Caseinolytic mitochondrial matrix peptidase chaperone subunit B (CLPB), Macaca fascicularis [A0A2K5X4U8]

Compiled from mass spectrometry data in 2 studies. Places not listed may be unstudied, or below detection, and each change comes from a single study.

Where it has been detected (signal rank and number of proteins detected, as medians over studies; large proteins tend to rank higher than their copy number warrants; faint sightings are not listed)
cerebral cortex  #2300 of 5300 (1 study)
spinal cord  #2600 of 5200 (1 study)

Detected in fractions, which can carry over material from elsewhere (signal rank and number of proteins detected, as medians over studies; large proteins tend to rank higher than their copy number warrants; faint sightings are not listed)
cerebral cortex, synaptosomes  #1800 of 7900 (1 study)